**Rattus norvegicus Atp6v1e1 (V-type proton ATPase subunit E 1)**

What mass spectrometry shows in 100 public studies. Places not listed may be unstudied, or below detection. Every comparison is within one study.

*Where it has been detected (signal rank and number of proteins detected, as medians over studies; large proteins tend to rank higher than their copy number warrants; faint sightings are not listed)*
- cerebral cortex — rank 85 of 3900 (1 study)
- kidney tubules — rank 140 of 5900 (1 study)
- cerebellum molecular layer — rank 150 of 5100 (1 study)
- hippocampus — rank 150 of 4000 (11 studies, middle half 120 to 200)
- cerebellar white matter — rank 170 of 4900 (1 study)
- spinal dorsal horn — rank 110 of 1700 (1 study)
- medial amygdala — rank 200 of 4500 (1 study)
- glomerulus — rank 230 of 6200 (1 study)
- cultured neuronal cells — rank 250 of 6300 (1 study)
- spinal cord — rank 240 of 5500 (4 studies, 220 to 270)
- nucleus accumbens — rank 250 of 5900 (2 studies, 190 to 300)
- brain — rank 180 of 3000 (8 studies, middle half 97 to 230)
- lateral septum — rank 200 of 3800 (1 study)
- frontal cortex — rank 260 of 5800 (2 studies, 240 to 270)
- NR8383 cells — rank 210 of 3700 (2 studies, 200 to 230)
- neocortex — rank 210 of 3300 (1 study)
- neurointermediate lobe of pituitary — rank 320 of 7400 (2 studies, 270 to 370)
- kidney — rank 270 of 4000 (6 studies, 93 to 550)
- INS-1E cells — rank 400 of 6300 (2 studies, 340 to 460)
- NR8383 macrophages — rank 180 of 1300 (1 study)
- medial prefrontal cortex — rank 350 of 4500 (1 study)
- visual cortex — rank 230 of 1900 (1 study)
- cortical neurons — rank 410 of 3300 (2 studies, 360 to 460)
- oligodendrocyte precursor cells — rank 440 of 3400 (1 study)
- retina — rank 200 of 690 (1 study)
- INS-1 cells — rank 600 of 5000 (1 study)
- INS-1 832/13 cells — rank 520 of 3200 (1 study)
- trigeminal ganglion — rank 730 of 4800 (1 study)
- PC12 cells — rank 660 of 3600 (3 studies, 160 to 750)
- cardiac fibroblasts — rank 620 of 2800 (1 study)
- biotube graft — rank 480 of 1600 (1 study)
- urine — rank 550 of 1900 (1 study)
- cardiomyocytes — rank 790 of 3500 (4 studies, 720 to 1000)
- Sertoli cells — rank 960 of 4400 (1 study)
- lung — rank 1100 of 5100 (3 studies, 1000 to 1800)
- prostate — rank 990 of 3900 (1 study)
- spleen — rank 830 of 2600 (1 study)
- R28 cells — rank 1000 of 4200 (1 study)
- left atrium — rank 1300 of 5600 (1 study)
- right atrium — rank 1300 of 5700 (1 study)
- RCS cells — rank 1000 of 3400 (1 study)
- C6 cells — rank 660 of 1300 (1 study)
- left ventricle — rank 1400 of 5400 (1 study)
- bone marrow mesenchymal stromal cells — rank 1700 of 7300 (1 study)
- skeletal muscle — rank 1200 of 3400 (1 study)
- right ventricle — rank 1500 of 5300 (1 study)
- cochlea — rank 910 of 2000 (1 study)
- spermatocytes — rank 1400 of 4300 (1 study)
- heart ventricle — rank 1000 of 2100 (1 study)
- heart — rank 1400 of 4300 (8 studies, middle half 1200 to 1600)
- spermatids — rank 1400 of 4200 (1 study)
- primitive heart tube — rank 1900 of 7100 (1 study)
- testis — rank 1300 of 3000 (4 studies, 1100 to 1400)
- heart primordium — rank 2000 of 7200 (1 study)
- heart left ventricle — rank 1400 of 3400 (3 studies, 1300 to 1900)
- liver — rank 1400 of 3400 (11 studies, middle half 1300 to 1500)
- thymus — rank 1600 of 3800 (1 study)
- cardiomyocyte-neuron co-culture — rank 1500 of 2500 (1 study)
- atrial cardiomyocytes — rank 2000 of 4400 (1 study)
- ovary — rank 1600 of 2400 (1 study)
- astrocytes — rank 2500 of 3700 (1 study)

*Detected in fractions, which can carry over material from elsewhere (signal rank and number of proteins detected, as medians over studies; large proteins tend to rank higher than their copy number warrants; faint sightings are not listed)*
- brain, synaptic vesicles — rank 24 of 2300 (2 studies, 16 to 33)
- hippocampus, synaptosomes — rank 69 of 2100 (1 study)
- INS-1E cells, cytoplasm — rank 180 of 6800 (1 study)
- frontal cortex, synaptosomes — rank 220 of 6700 (1 study)
- hippocampus, synaptoneurosomes — rank 180 of 3800 (1 study)
- striatum, membranes — rank 150 of 2400 (1 study)
- prefrontal cortex, cytosol — rank 140 of 1200 (2 studies)
- cultured neurons, membranes — rank 260 of 2300 (1 study)
- INS-1E cells, nucleus — rank 540 of 9300 (1 study)
- prefrontal cortex, synaptosol — rank 180 of 850 (1 study)
- INS-1E cells, membranes — rank 590 of 9300 (1 study)
- prefrontal cortex, non-synaptic mitochondria — rank 210 of 960 (1 study)
- NR8383 cells, culture medium — rank 190 of 780 (1 study)
- prefrontal cortex, synaptosomes — rank 300 of 1800 (1 study)
- L6 myoblasts, membranes — rank 1000 of 6200 (1 study)
- PC12 cells, culture medium — rank 580 of 1900 (1 study)

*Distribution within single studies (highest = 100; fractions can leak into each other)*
- brain 100, kidney 71, spleen 11, lung 7, down to skeletal muscle 4
- kidney 100, lung 16, skeletal muscle 12, testis 12
- brain 100, kidney 92, testis 14, liver 12
- fractions of INS-1E cells: cytoplasm 100, whole 41, nucleus 40, membranes 20

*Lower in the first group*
- Torin1 vs untreated, Tex264 knockout [rat RCS chondrosarcoma cells]: 1.5x (n=4)

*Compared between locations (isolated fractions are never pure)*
- synaptic vesicle fraction vs synaptosome fraction [Rattus norvegicus brain]: 5.3x higher (n=3)
- brain vs liver [Rattus norvegicus]: 8.3x higher (n=3)
- defect callus with scaffold vs contralateral bone, diabetic rats, 21 days [femoral bone tissue of rats]: 1.4x higher (n=4)
- cytoplasm vs total lysate [Rattus norvegicus INS-1E cells]: 1.8x higher (n=3)
- membrane fraction vs total lysate [Rattus norvegicus INS-1E cells]: 2.2x lower (n=3)
- kidney vs lung [Rattus norvegicus]: 11x higher (n=8, technical repeats)
- kidney vs liver [Rattus norvegicus]: 7.3x higher (n=3)
- liver vs brain [Rattus norvegicus]: 15x lower (n=8, technical repeats)
- lung vs kidney [Rattus norvegicus]: 6.9x lower (n=4)
- leg muscle vs kidney [Rattus norvegicus]: 7.4x lower (n=4)
- testis vs kidney [Rattus norvegicus]: 8x lower (n=4)